**Asp-Val**

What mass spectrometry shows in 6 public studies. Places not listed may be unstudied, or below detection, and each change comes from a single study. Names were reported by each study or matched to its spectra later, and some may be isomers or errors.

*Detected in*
- cultured cells (Eggerthella lenta): 1 study
- cultured cells (Fusobacterium nucleatum): 1 study
- jejunum lumen (Homo sapiens): 1 study
- intestinal lumen (Homo sapiens): 1 study
- stool (Homo sapiens): 1 study
- urine (Homo sapiens): 1 study
- cerebral cortex (Mus musculus): 1 study
- feces (microbial community with Homo sapiens): 1 study

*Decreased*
- anaerobic liquid cultures of Fusobacterium nucleatum (cells and medium); 48 h vs 6 h of growth in CHG medium: 87x (n=3)
- anaerobic liquid cultures of Fusobacterium nucleatum (cells and medium); 48 h vs 6 h of growth in Gifu medium: 21x (n=3)
- anaerobic liquid cultures of Fusobacterium nucleatum (cells and medium); 48 h vs 6 h of growth in Mega medium: 92x (n=3)